# Daphnia magna APZ42_029162, Ferritin

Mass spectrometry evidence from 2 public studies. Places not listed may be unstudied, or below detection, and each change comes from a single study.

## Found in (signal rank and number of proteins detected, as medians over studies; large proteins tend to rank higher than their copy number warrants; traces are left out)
• gut; rank 460 of 5000 (1 study)
• whole organism; rank 1300 of 2300 (1 study)
• whole body; rank 2200 of 4400 (1 study)